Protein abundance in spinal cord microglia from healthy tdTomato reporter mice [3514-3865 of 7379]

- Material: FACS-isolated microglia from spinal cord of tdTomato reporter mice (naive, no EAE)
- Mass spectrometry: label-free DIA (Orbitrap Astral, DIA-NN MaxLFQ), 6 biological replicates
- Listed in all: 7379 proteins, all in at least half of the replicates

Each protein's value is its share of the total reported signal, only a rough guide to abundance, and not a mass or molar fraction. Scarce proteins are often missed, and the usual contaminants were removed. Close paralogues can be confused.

Pld2 (Phospholipase D2) [P97813]: 12 ppm; Mettl14 (N(6)-adenosine-methyltransferase non-catalytic subunit METTL14) [Q3UIK4]: 12 ppm; Flot2 (Flotillin-2) [Q60634]: 12 ppm; Mob4 (MOB-like protein phocein) [Q6PEB6]: 12 ppm; Rogdi (Protein rogdi homolog) [Q3TDK6]: 12 ppm; Tmem87a (Transmembrane protein 87A) [Q8BXN9]: 12 ppm; Tmem165 (Putative divalent cation/proton antiporter TMEM165) [P52875]: 12 ppm; App (Amyloid-beta precursor protein) [P12023]: 12 ppm.
Synj2bp (Synaptojanin-2-binding protein) [Q9D6K5]: 12 ppm; Ampd3 (AMP deaminase 3) [O08739]: 12 ppm; Mapk9 (Mitogen-activated protein kinase 9) [Q9WTU6]: 12 ppm; Eif1 (Eukaryotic translation initiation factor 1) [P48024]: 12 ppm; Mepce (7SK snRNA methylphosphate capping enzyme) [Q8K3A9]: 12 ppm; Arhgap11a (Rho GTPase-activating protein 11A) [Q80Y19]: 12 ppm; Dck (Deoxycytidine kinase) [P43346]: 12 ppm; Bsdc1 (BSD domain-containing protein 1) [Q80Y55]: 12 ppm.
Nccrp1 (F-box only protein 50) [G3X9C2]: 12 ppm; Ppih (Peptidyl-prolyl cis-trans isomerase H) [Q9D868]: 12 ppm; Lsm4 (U6 snRNA-associated Sm-like protein LSm4) [Q9QXA5]: 12 ppm; Pgm2l1 (Glucose 1,6-bisphosphate synthase) [Q8CAA7]: 12 ppm; Tpcn1 (Two pore calcium channel protein 1) [Q9EQJ0]: 12 ppm; Mettl16 (RNA N(6)-adenosine-methyltransferase METTL16) [Q9CQG2]: 12 ppm; Plpp1 (Phospholipid phosphatase 1) [Q61469]: 12 ppm; Alg9 (Alpha-1,2-mannosyltransferase ALG9) [Q8VDI9]: 12 ppm.
Wdfy3 (WD repeat and FYVE domain-containing protein 3) [Q6VNB8]: 12 ppm; Kynu (Kynureninase) [Q9CXF0]: 12 ppm; Rbx1 (E3 ubiquitin-protein ligase RBX1) [P62878]: 12 ppm; Hira (Protein HIRA) [Q61666]: 12 ppm; Gss (Glutathione synthetase) [P51855]: 12 ppm; Ppip5k2 (Inositol hexakisphosphate and diphosphoinositol-pentakisphosphate kinase 2) [Q6ZQB6]: 12 ppm; Dtx3l (E3 ubiquitin-protein ligase DTX3L) [Q3UIR3]: 12 ppm; Rnaseh2b (Ribonuclease H2 subunit B) [Q80ZV0]: 12 ppm.
Elp2 (Elongator complex protein 2) [Q91WG4]: 12 ppm; Mtif2 (Translation initiation factor IF-2, mitochondrial) [Q91YJ5]: 12 ppm; Spryd7 (SPRY domain-containing protein 7) [Q3TFQ1]: 12 ppm; A2m (Alpha-2-macroglobulin-P) [Q6GQT1]: 12 ppm; Usp48 (Ubiquitin carboxyl-terminal hydrolase 48) [Q3V0C5]: 12 ppm; Sun1 (SUN domain-containing protein 1) [Q9D666]: 12 ppm; Chm (Rab proteins geranylgeranyltransferase component A 1) [Q9QXG2]: 12 ppm; Mthfs (5-formyltetrahydrofolate cyclo-ligase) [Q9D110]: 12 ppm.
Micos13 (MICOS complex subunit MIC13) [Q8R404]: 12 ppm; Slc25a17 (Peroxisomal membrane protein PMP34) [O70579]: 12 ppm; Vps33b (Vacuolar protein sorting-associated protein 33B) [P59016]: 12 ppm; Chmp2a (Charged multivesicular body protein 2a) [Q9DB34]: 12 ppm; Mlycd (Malonyl-CoA decarboxylase, mitochondrial) [Q99J39]: 12 ppm; Sema4d (Semaphorin-4D) [O09126]: 12 ppm; Oxnad1 (Oxidoreductase NAD-binding domain-containing protein 1) [Q8VE38]: 12 ppm; Dis3l2 (DIS3-like exonuclease 2) [Q8CI75]: 12 ppm.
Lair1 (Leukocyte-associated immunoglobulin-like receptor 1) [Q8BG84]: 12 ppm; Itm2c (Integral membrane protein 2C) [Q91VK4]: 12 ppm; Ncoa3 (Nuclear receptor coactivator 3) [O09000]: 12 ppm; Tcf25 (Ribosome quality control complex subunit TCF25) [Q8R3L2]: 12 ppm; Emc6 (ER membrane protein complex subunit 6) [Q9CQW0]: 12 ppm; Kdelr1 (ER lumen protein-retaining receptor 1) [Q99JH8]: 12 ppm; Uchl1 (Ubiquitin carboxyl-terminal hydrolase isozyme L1) [Q9R0P9]: 12 ppm; Med17 (Mediator of RNA polymerase II transcription subunit 17) [Q8VCD5]: 12 ppm.
Slirp (SRA stem-loop-interacting RNA-binding protein, mitochondrial) [Q9D8T7]: 12 ppm; Slc39a8 (Metal cation symporter ZIP8) [Q91W10]: 12 ppm; Kif1b (Kinesin-like protein KIF1B) [Q60575]: 12 ppm; Hspa2 (Heat shock-related 70 kDa protein 2) [P17156]: 12 ppm; Adck5 (Uncharacterized aarF domain-containing protein kinase 5) [Q80V03]: 12 ppm; Cbfb (Core-binding factor subunit beta) [Q08024]: 12 ppm; Nol10 (Nucleolar protein 10) [Q5RJG1]: 12 ppm; Mrgbp (MRG/MORF4L-binding protein) [Q9DAT2]: 12 ppm.
Kif3b (Kinesin-like protein KIF3B) [Q61771]: 12 ppm; Stmn1 (Stathmin) [P54227]: 12 ppm; Tgfb1 (Transforming growth factor beta-1 proprotein) [P04202]: 12 ppm; Rxrb (Retinoic acid receptor RXR-beta) [P28704]: 12 ppm; Gabarapl2 (Gamma-aminobutyric acid receptor-associated protein-like 2) [P60521]: 12 ppm; Tmem259 (Membralin) [Q8CIV2]: 12 ppm; Nop14 (Nucleolar protein 14) [Q8R3N1]: 12 ppm; Rexo2 (Oligoribonuclease, mitochondrial) [Q9D8S4]: 12 ppm.
Pros1 (Vitamin K-dependent protein S) [Q08761]: 12 ppm; Selenof (Selenoprotein F) [Q9ERR7]: 12 ppm; Trmu (Mitochondrial tRNA-specific 2-thiouridylase 1) [Q9DAT5]: 12 ppm; Mcrs1 (Microspherule protein 1) [Q99L90]: 12 ppm; Yif1b (Protein YIF1B) [Q9CX30]: 12 ppm; Arfgap1 (ADP-ribosylation factor GTPase-activating protein 1) [Q9EPJ9]: 12 ppm; Cyp27a1 (Sterol 26-hydroxylase, mitochondrial) [Q9DBG1]: 12 ppm; S100a13 (Protein S100-A13) [P97352]: 12 ppm.
Bud31 (Protein BUD31 homolog) [Q6PGH1]: 12 ppm; Ube2o ((E3-independent) E2 ubiquitin-conjugating enzyme UBE2O) [Q6ZPJ3]: 12 ppm; Cradd (Death domain-containing protein CRADD) [O88843]: 12 ppm; Stat2 (Signal transducer and activator of transcription 2) [Q9WVL2]: 12 ppm; Phf6 (PHD finger protein 6) [Q9D4J7]: 12 ppm; Wdr41 (WD repeat-containing protein 41) [Q3UDP0]: 12 ppm; Pdap1 (28 kDa heat- and acid-stable phosphoprotein) [Q3UHX2]: 12 ppm; Akap8l (A-kinase anchor protein 8-like) [Q9R0L7]: 12 ppm.
Txlna (Alpha-taxilin) [Q6PAM1]: 12 ppm; Commd1 (COMM domain-containing protein 1) [Q8K4M5]: 12 ppm; Ssu72 (RNA polymerase II subunit A C-terminal domain phosphatase SSU72) [Q9CY97]: 12 ppm; Tor1aip2 (Torsin-1A-interacting protein 2) [Q8BYU6]: 12 ppm; Chtop (Chromatin target of PRMT1 protein) [Q9CY57]: 12 ppm; Limk1 (LIM domain kinase 1) [P53668]: 11 ppm; Exosc3 (Exosome complex component RRP40) [Q7TQK4]: 11 ppm; Vps8 (Vacuolar protein sorting-associated protein 8 homolog) [Q0P5W1]: 11 ppm.
Msra (Mitochondrial peptide methionine sulfoxide reductase) [Q9D6Y7]: 11 ppm; Lyz1 (Lysozyme C-1) [P17897]: 11 ppm; Ptges2 (Prostaglandin E synthase 2) [Q8BWM0]: 11 ppm; Znf385a (Zinc finger protein 385A) [Q8VD12]: 11 ppm; Trmt1l (tRNA (guanine(27)-N(2))-dimethyltransferase) [A2RSY6]: 11 ppm; Ankzf1 (tRNA endonuclease ANKZF1) [Q80UU1]: 11 ppm; Atr (Serine/threonine-protein kinase ATR) [Q9JKK8]: 11 ppm; Cdk19 (Cyclin-dependent kinase 19) [Q8BWD8]: 11 ppm.
Bsg (Basigin) [P18572]: 11 ppm; Igbp1 (Immunoglobulin-binding protein 1) [Q61249]: 11 ppm; Orai1 (Calcium release-activated calcium channel protein 1) [Q8BWG9]: 11 ppm; Naa10 (N-alpha-acetyltransferase 10) [Q9QY36]: 11 ppm; Extl3 (Exostosin-like 3) [Q9WVL6]: 11 ppm; Polr1b (DNA-directed RNA polymerase I subunit RPA2) [P70700]: 11 ppm; Hspa1b/Hspa1a (Heat shock 70 kDa protein 1B) [P17879]: 11 ppm; Ndufc2 (NADH dehydrogenase [ubiquinone] 1 subunit C2) [Q9CQ54]: 11 ppm.
Rpa2 (Replication protein A 32 kDa subunit) [Q62193]: 11 ppm; Adar (Double-stranded RNA-specific adenosine deaminase) [Q99MU3]: 11 ppm; Ppp4r1 (Serine/threonine-protein phosphatase 4 regulatory subunit 1) [Q8K2V1]: 11 ppm; Ankrd11 (Ankyrin repeat domain-containing protein 11) [E9Q4F7]: 11 ppm; Vars2 (Valine--tRNA ligase, mitochondrial) [Q3U2A8]: 11 ppm; Sbf1 (Myotubularin-related protein 5) [Q6ZPE2]: 11 ppm; Lig3 (DNA ligase 3) [P97386]: 11 ppm; Ist1 (IST1 homolog) [Q9CX00]: 11 ppm.
Stk3 (Serine/threonine-protein kinase 3) [Q9JI10]: 11 ppm; Klc1 (Kinesin light chain 1) [O88447]: 11 ppm; Klhdc4 (Kelch domain-containing protein 4) [Q921I2]: 11 ppm; Accs (1-aminocyclopropane-1-carboxylate synthase-like protein 1) [A2AIG8]: 11 ppm; Pold2 (DNA polymerase delta subunit 2) [O35654]: 11 ppm; Psmd9 (26S proteasome non-ATPase regulatory subunit 9) [Q9CR00]: 11 ppm; Suz12 (Polycomb protein Suz12) [Q80U70]: 11 ppm; Rmnd1 (Required for meiotic nuclear division protein 1 homolog) [Q8CI78]: 11 ppm.
Chd1 (Chromodomain-helicase-DNA-binding protein 1) [P40201]: 11 ppm; Galnt12 (Polypeptide N-acetylgalactosaminyltransferase 12) [Q8BGT9]: 11 ppm; Bcas3 (BCAS3 microtubule associated cell migration factor) [Q8CCN5]: 11 ppm; Nop16 (Nucleolar protein 16) [Q9CPT5]: 11 ppm; Syne2 (Nesprin-2) [Q6ZWQ0]: 11 ppm; Polr1f (DNA-directed RNA polymerase I subunit RPA43) [Q78WZ7]: 11 ppm; Irf5 (Interferon regulatory factor 5) [P56477]: 11 ppm; Dennd4b (DENN domain-containing protein 4B) [Q3U1Y4]: 11 ppm.
Hs1bp3 (HCLS1-binding protein 3) [Q3TC93]: 11 ppm; Frmd8 (FERM domain-containing protein 8) [Q3UFK8]: 11 ppm; Amfr (E3 ubiquitin-protein ligase AMFR) [Q9R049]: 11 ppm; Vwa8 (von Willebrand factor A domain-containing protein 8) [Q8CC88]: 11 ppm; Cyb561d2 (Transmembrane reductase CYB561D2) [Q9WUE3]: 11 ppm; Mavs (Mitochondrial antiviral-signaling protein) [Q8VCF0]: 11 ppm; Prkdc (DNA-dependent protein kinase catalytic subunit) [P97313]: 11 ppm; Nfrkb (Nuclear factor related to kappa-B-binding protein) [Q6PIJ4]: 11 ppm.
Eps15 (Epidermal growth factor receptor substrate 15) [P42567]: 11 ppm; Vav2 (Guanine nucleotide exchange factor VAV2) [Q60992]: 11 ppm; Trim14 (Tripartite motif-containing protein 14) [Q8BVW3]: 11 ppm; Etnk1 (Ethanolamine kinase 1) [Q9D4V0]: 11 ppm; Glrx (Glutaredoxin-1) [Q9QUH0]: 11 ppm; Cttnbp2nl (CTTNBP2 N-terminal-like protein) [Q99LJ0]: 11 ppm; Tdp1 (Tyrosyl-DNA phosphodiesterase 1) [Q8BJ37]: 11 ppm; Utp6 (U3 small nucleolar RNA-associated protein 6 homolog) [Q8VCY6]: 11 ppm.
Rybp (RING1 and YY1-binding protein) [Q8CCI5]: 11 ppm; Tex264 (Testis-expressed protein 264 homolog) [E9Q137]: 11 ppm; Gtf2e1 (General transcription factor IIE subunit 1) [Q9D0D5]: 11 ppm; Lsm14a (Protein LSM14 homolog A) [Q8K2F8]: 11 ppm; Dnaja1 (DnaJ homolog subfamily A member 1) [P63037]: 11 ppm; Nr2c2 (Nuclear receptor subfamily 2 group C member 2) [P49117]: 11 ppm; Ppp4c (Serine/threonine-protein phosphatase 4 catalytic subunit) [P97470]: 11 ppm; Lypla2 (Acyl-protein thioesterase 2) [Q9WTL7]: 11 ppm.
Kif3a (Kinesin-like protein KIF3A) [P28741]: 11 ppm; Zc3h11a (Zinc finger CCCH domain-containing protein 11A) [Q6NZF1]: 11 ppm; Cutc (Copper homeostasis protein cutC homolog) [Q9D8X1]: 11 ppm; Sowahc (Ankyrin repeat domain-containing protein SOWAHC) [Q8C0J6]: 11 ppm; Fth1 (Ferritin heavy chain) [P09528]: 11 ppm; Pigu (GPI-anchor transamidase component PIGU) [Q8K358]: 11 ppm; Wdr3 (WD repeat-containing protein 3) [Q8BHB4]: 11 ppm; Wdr73 (Integrator complex assembly factor WDR73) [Q9CWR1]: 11 ppm.
Mphosph10 (U3 small nucleolar ribonucleoprotein protein MPP10) [Q810V0]: 11 ppm; Vkorc1l1 (Vitamin K epoxide reductase complex subunit 1-like protein 1) [Q6TEK5]: 11 ppm; Ncor1 (Nuclear receptor corepressor 1) [Q60974]: 11 ppm; Bach1 (Transcription regulator protein BACH1) [P97302]: 11 ppm; Yars2 (Tyrosine--tRNA ligase, mitochondrial) [Q8BYL4]: 11 ppm; Pias1 (E3 SUMO-protein ligase PIAS1) [O88907]: 11 ppm; Ube4b (Ubiquitin conjugation factor E4 B) [Q9ES00]: 11 ppm; Osbpl10 (Oxysterol-binding protein-related protein 10) [S4R1M9]: 11 ppm.
Aip (AH receptor-interacting protein) [O08915]: 11 ppm; Dpy30 (Protein dpy-30 homolog) [Q99LT0]: 11 ppm; P01634 (Ig kappa chain V-V region MOPC 21): 11 ppm; Slc6a1 (Sodium- and chloride-dependent GABA transporter 1) [P31648]: 11 ppm; Utp20 (Small subunit processome component 20 homolog) [Q5XG71]: 11 ppm; Psmf1 (Proteasome inhibitor PI31 subunit) [Q8BHL8]: 11 ppm; Nup35 (Nucleoporin NUP35) [Q8R4R6]: 11 ppm; Fnbp4 (Formin-binding protein 4) [Q6ZQ03]: 11 ppm.
Ttc5 (Tetratricopeptide repeat protein 5) [Q99LG4]: 11 ppm; Q8WUR0 (Protein C19orf12 homolog): 11 ppm; Gnl2 (Nucleolar GTP-binding protein 2) [Q99LH1]: 11 ppm; Timm29 (Mitochondrial import inner membrane translocase subunit Tim29) [Q8BGX2]: 11 ppm; Kdm1b (Lysine-specific histone demethylase 1B) [Q8CIG3]: 11 ppm; Usp47 (Ubiquitin carboxyl-terminal hydrolase 47) [Q8BY87]: 11 ppm; Slc25a16 (Solute carrier family 25 member 16) [Q8C0K5]: 11 ppm; Gga1 (ADP-ribosylation factor-binding protein GGA1) [Q8R0H9]: 11 ppm.
Cd163 (Scavenger receptor cysteine-rich type 1 protein M130) [Q2VLH6]: 11 ppm; Plcb2 (1-phosphatidylinositol 4,5-bisphosphate phosphodiesterase beta-2) [A3KGF7]: 11 ppm; Pou2f2 (POU domain, class 2, transcription factor 2) [Q00196]: 11 ppm; Phf11 (PHD finger protein 11) [A6H5X4]: 11 ppm; Dnase2 (Deoxyribonuclease-2-alpha) [P56542]: 11 ppm; Pno1 (RNA-binding protein PNO1) [Q9CPS7]: 11 ppm; Pitpnc1 (Cytoplasmic phosphatidylinositol transfer protein 1) [Q8K4R4]: 11 ppm; Fanci (Fanconi anemia group I protein homolog) [Q8K368]: 11 ppm.
Elmo2 (Engulfment and cell motility protein 2) [Q8BHL5]: 11 ppm; Pgs1 (CDP-diacylglycerol--glycerol-3-phosphate 3-phosphatidyltransferase, mitochondrial) [Q8BHF7]: 11 ppm; Ercc3 (General transcription and DNA repair factor IIH helicase/translocase subunit XPB) [P49135]: 11 ppm; Scyl1 (N-terminal kinase-like protein) [Q9EQC5]: 11 ppm; Trappc10 (Trafficking protein particle complex subunit 10) [Q3TLI0]: 11 ppm; Tbc1d2b (TBC1 domain family member 2B) [Q3U0J8]: 11 ppm; Cers6 (Ceramide synthase 6) [Q8C172]: 11 ppm; Dpp8 (Dipeptidyl peptidase 8) [Q80YA7]: 11 ppm.
Hacl1 (2-hydroxyacyl-CoA lyase 1) [Q9QXE0]: 11 ppm; Itih1 (Inter-alpha-trypsin inhibitor heavy chain H1) [Q61702]: 11 ppm; Casc3 (Protein CASC3) [Q8K3W3]: 11 ppm; Psmg2 (Proteasome assembly chaperone 2) [Q9EST4]: 11 ppm; Tbcc (Tubulin-specific chaperone C) [Q8VCN9]: 11 ppm; Hat1 (Histone acetyltransferase type B catalytic subunit) [Q8BY71]: 11 ppm; Dym (Dymeclin) [Q8CHY3]: 11 ppm; Ube2q1 (Ubiquitin-conjugating enzyme E2 Q1) [Q7TSS2]: 11 ppm.
Rfc4 (Replication factor C subunit 4) [Q99J62]: 11 ppm; Wdr24 (GATOR2 complex protein WDR24) [Q8CFJ9]: 11 ppm; Rprd1a (Regulation of nuclear pre-mRNA domain-containing protein 1A) [Q8VDS4]: 11 ppm; Ckm (Creatine kinase M-type) [P07310]: 11 ppm; Txnrd2 (Thioredoxin reductase 2, mitochondrial) [Q9JLT4]: 11 ppm; Tln2 (Talin-2) [Q71LX4]: 11 ppm; Mier1 (Mesoderm induction early response protein 1) [Q5UAK0]: 11 ppm; Gnl1 (Guanine nucleotide-binding protein-like 1) [P36916]: 11 ppm.
Nacc1 (Nucleus accumbens-associated protein 1) [Q7TSZ8]: 11 ppm; Mblac2 (Acyl-coenzyme A thioesterase MBLAC2) [Q8BL86]: 11 ppm; Slc16a1 (Monocarboxylate transporter 1) [P53986]: 11 ppm; Cwf19l2 (CWF19-like protein 2) [Q8BG79]: 11 ppm; Ipo11 (Importin-11) [Q8K2V6]: 11 ppm; Dpf2 (Zinc finger protein ubi-d4) [Q61103]: 11 ppm; Wdr55 (WD repeat-containing protein 55) [Q9CX97]: 11 ppm; Parvb (Beta-parvin) [Q9ES46]: 11 ppm.
Xpo6 (Exportin-6) [Q924Z6]: 11 ppm; Nfkb2 (Nuclear factor NF-kappa-B p100 subunit) [Q9WTK5]: 11 ppm; Patl1 (Protein PAT1 homolog 1) [Q3TC46]: 11 ppm; Adck1 (AarF domain-containing protein kinase 1) [Q9D0L4]: 11 ppm; Grwd1 (Glutamate-rich WD repeat-containing protein 1) [Q810D6]: 11 ppm; Nipsnap3b (Protein NipSnap homolog 3B) [Q9CQE1]: 11 ppm; Nin (Ninein) [Q61043]: 11 ppm; Ftsj3 (pre-rRNA 2'-O-ribose RNA methyltransferase FTSJ3) [Q9DBE9]: 11 ppm.
Ehmt1 (Histone-lysine N-methyltransferase EHMT1) [Q5DW34]: 11 ppm; Rsbn1 (Lysine-specific demethylase 9) [Q80T69]: 10 ppm; Coq9 (Ubiquinone biosynthesis protein COQ9, mitochondrial) [Q8K1Z0]: 10 ppm; Akap10 (A-kinase anchor protein 10, mitochondrial) [O88845]: 10 ppm; Fgr (Tyrosine-protein kinase Fgr) [P14234]: 10 ppm; Gsap (Gamma-secretase-activating protein) [Q3TCV3]: 10 ppm; Zmym4 (Zinc finger MYM-type protein 4) [A2A791]: 10 ppm; Rfc1 (Replication factor C subunit 1) [P35601]: 10 ppm.
Dffb (DNA fragmentation factor subunit beta) [O54788]: 10 ppm; Hycc1 (Hyccin) [Q6P9N1]: 10 ppm; Exoc6 (Exocyst complex component 6) [Q8R313]: 10 ppm; Myof (Myoferlin) [Q69ZN7]: 10 ppm; Alg11 (GDP-Man:Man(3)GlcNAc(2)-PP-Dol alpha-1,2-mannosyltransferase) [Q3TZM9]: 10 ppm; Itgal (Integrin alpha-L) [P24063]: 10 ppm; Armc1 (Armadillo repeat-containing protein 1) [Q9D7A8]: 10 ppm; Rps6kc1 (Ribosomal protein S6 kinase delta-1) [Q8BLK9]: 10 ppm.
Mfge8 (Lactadherin) [P21956]: 10 ppm; Trim56 (E3 ubiquitin-protein ligase TRIM56) [Q80VI1]: 10 ppm; Psmb5 (Proteasome subunit beta type-5) [O55234]: 10 ppm; Sphk2 (Sphingosine kinase 2) [Q9JIA7]: 10 ppm; Strip1 (Striatin-interacting protein 1) [Q8C079]: 10 ppm; Rpl22l1 (Ribosomal protein eL22-like 1) [Q9D7S7]: 10 ppm; Osbpl2 (Oxysterol-binding protein-related protein 2) [Q8BX94]: 10 ppm; Nfyc (Nuclear transcription factor Y subunit gamma) [P70353]: 10 ppm.
Map3k2 (Mitogen-activated protein kinase kinase kinase 2) [Q61083]: 10 ppm; Dnajc2 (DnaJ homolog subfamily C member 2) [P54103]: 10 ppm; Khdrbs3 (KH domain-containing, RNA-binding, signal transduction-associated protein 3) [Q9R226]: 10 ppm; Agpat2 (1-acyl-sn-glycerol-3-phosphate acyltransferase beta) [Q8K3K7]: 10 ppm; Gcc2 (GRIP and coiled-coil domain-containing protein 2) [Q8CHG3]: 10 ppm; Pfdn2 (Prefoldin subunit 2) [O70591]: 10 ppm; Numbl (Numb-like protein) [O08919]: 10 ppm; Poglut3 (Protein O-glucosyltransferase 3) [G5E897]: 10 ppm.
Leng8 (Leukocyte receptor cluster member 8 homolog) [Q8CBY3]: 10 ppm; Zyg11b (Protein zyg-11 homolog B) [Q3UFS0]: 10 ppm; Gna12 (Guanine nucleotide-binding protein subunit alpha-12) [P27600]: 10 ppm; Mrpl22 (Large ribosomal subunit protein uL22m) [Q8BU88]: 10 ppm; Lacc1 (Purine nucleoside phosphorylase LACC1) [Q8BZT9]: 10 ppm; Traf6 (TNF receptor-associated factor 6) [P70196]: 10 ppm; Pctp (Phosphatidylcholine transfer protein) [P53808]: 10 ppm; Tex261 (Protein TEX261) [Q62302]: 10 ppm.
Ascc3 (Activating signal cointegrator 1 complex subunit 3) [E9PZJ8]: 10 ppm; Nudcd3 (NudC domain-containing protein 3) [Q8R1N4]: 10 ppm; Irf2bpl (Probable E3 ubiquitin-protein ligase IRF2BPL) [Q8K3X4]: 10 ppm; Rps19bp1 (Active regulator of SIRT1) [Q8C6B9]: 10 ppm; Dhx57 (Putative ATP-dependent RNA helicase DHX57) [Q6P5D3]: 10 ppm; Ppp1r18 (Phostensin) [Q8BQ30]: 10 ppm; Bckdha (2-oxoisovalerate dehydrogenase subunit alpha, mitochondrial) [P50136]: 10 ppm; Dyrk1a (Dual specificity tyrosine-phosphorylation-regulated kinase 1A) [Q61214]: 10 ppm.
Clip2 (CAP-Gly domain-containing linker protein 2) [Q9Z0H8]: 10 ppm; Cd5l (CD5 antigen-like) [Q9QWK4]: 10 ppm; Pisd (Phosphatidylserine decarboxylase proenzyme, mitochondrial) [Q8BSF4]: 10 ppm; Cfl2 (Cofilin-2) [P45591]: 10 ppm; Eif2d (Eukaryotic translation initiation factor 2D) [Q61211]: 10 ppm; Reep3 (Receptor expression-enhancing protein 3) [Q99KK1]: 10 ppm; Nudt16 (U8 snoRNA-decapping enzyme) [Q6P3D0]: 10 ppm; Skic3 (Superkiller complex protein 3) [F8VPK0]: 10 ppm.
Ranbp10 (Ran-binding protein 10) [Q6VN19]: 10 ppm; Rsrc1 (Serine/Arginine-related protein 53) [Q9DBU6]: 10 ppm; Imp3 (U3 small nucleolar ribonucleoprotein protein IMP3) [Q921Y2]: 10 ppm; Cetn2 (Centrin-2) [Q9R1K9]: 10 ppm; Daxx (Death domain-associated protein 6) [O35613]: 10 ppm; Ap1g2 (AP-1 complex subunit gamma-like 2) [O88512]: 10 ppm; Ccdc25 (Coiled-coil domain-containing protein 25) [Q78PG9]: 10 ppm; Scyl2 (SCY1-like protein 2) [Q8CFE4]: 10 ppm.
Ifit1 (Antiviral innate immune response effector IFIT1) [Q64282]: 10 ppm; Fundc1 (FUN14 domain-containing protein 1) [Q9DB70]: 10 ppm; Gsdma (Gasdermin-A) [Q9EST1]: 10 ppm; Lrrc14 (Leucine-rich repeat-containing protein 14) [Q8VC16]: 10 ppm; Ipo4 (Importin-4) [Q8VI75]: 10 ppm; Pigb (GPI alpha-1,2-mannosyltransferase 3) [Q9JJQ0]: 10 ppm; Mtx2 (Metaxin-2) [O88441]: 10 ppm; Eif2ak4 (eIF-2-alpha kinase GCN2) [Q9QZ05]: 10 ppm.
Wdr47 (WD repeat-containing protein 47) [Q8CGF6]: 10 ppm; Gphn (Gephyrin) [Q8BUV3]: 10 ppm; Ints5 (Integrator complex subunit 5) [Q8CHT3]: 10 ppm; Tubgcp3 (Gamma-tubulin complex component 3) [P58854]: 9.9 ppm; Maip1 (m-AAA protease-interacting protein 1, mitochondrial) [Q8BHE8]: 9.9 ppm; Dpm3 (Dolichol-phosphate mannosyltransferase subunit 3) [Q9D1Q4]: 9.9 ppm; Napg (Gamma-soluble NSF attachment protein) [Q9CWZ7]: 9.9 ppm; Cul4a (Cullin-4A) [Q3TCH7]: 9.9 ppm.
Nemf (Ribosome quality control complex subunit NEMF) [Q8CCP0]: 9.9 ppm; Csnk1g1 (Casein kinase I isoform gamma-1) [Q8BTH8]: 9.9 ppm; Ankle2 (Ankyrin repeat and LEM domain-containing protein 2) [Q6P1H6]: 9.9 ppm; Abca2 (ATP-binding cassette sub-family A member 2) [P41234]: 9.9 ppm; Sirpa (Tyrosine-protein phosphatase non-receptor type substrate 1) [P97797]: 9.9 ppm; Nme7 (Nucleoside diphosphate kinase homolog 7) [Q9QXL8]: 9.9 ppm; Morc2a (ATPase MORC2A) [Q69ZX6]: 9.8 ppm; Pofut2 (GDP-fucose protein O-fucosyltransferase 2) [Q8VHI3]: 9.8 ppm.
Ldlrap1 (Low density lipoprotein receptor adapter protein 1) [Q8C142]: 9.8 ppm; Rabggtb (Geranylgeranyl transferase type-2 subunit beta) [P53612]: 9.8 ppm; Cdv3 (Protein CDV3) [Q4VAA2]: 9.8 ppm; Trp53i11 (Tumor protein p53-inducible protein 11) [Q4QQM4]: 9.8 ppm; Nek6 (Serine/threonine-protein kinase Nek6) [Q9ES70]: 9.8 ppm; Parp2 (Poly [ADP-ribose] polymerase 2) [O88554]: 9.8 ppm; Plpbp (Pyridoxal phosphate homeostasis protein) [Q9Z2Y8]: 9.8 ppm; Usp30 (Ubiquitin carboxyl-terminal hydrolase 30) [Q3UN04]: 9.8 ppm.
Kifbp (KIF-binding protein) [Q6ZPU9]: 9.8 ppm; Znf787 (Zinc finger protein 787) [Q8BIF9]: 9.8 ppm; Itpr1 (Inositol 1,4,5-trisphosphate-gated calcium channel ITPR1) [P11881]: 9.8 ppm; Pcmt1 (Protein-L-isoaspartate(D-aspartate) O-methyltransferase) [P23506]: 9.8 ppm; H2bc14 (Histone H2B type 1-M) [P10854]: 9.8 ppm; Lrrc47 (Leucine-rich repeat-containing protein 47) [Q505F5]: 9.8 ppm; Bst2 (Bone marrow stromal antigen 2) [Q8R2Q8]: 9.7 ppm; Ccdc51 (Mitochondrial potassium channel) [Q3URS9]: 9.7 ppm.
Nnt (NAD(P) transhydrogenase, mitochondrial) [Q61941]: 9.7 ppm; Znf143 (Zinc finger protein 143) [O70230]: 9.7 ppm; Tasor (Protein TASOR) [Q69ZR9]: 9.7 ppm; Sntb2 (Beta-2-syntrophin) [Q61235]: 9.7 ppm; Naprt (Nicotinate phosphoribosyltransferase) [Q8CC86]: 9.7 ppm; Gbp5 (Guanylate-binding protein 5) [Q8CFB4]: 9.7 ppm; Plcg1 (1-phosphatidylinositol 4,5-bisphosphate phosphodiesterase gamma-1) [Q62077]: 9.7 ppm; Cds1 (Phosphatidate cytidylyltransferase 1) [P98191]: 9.7 ppm.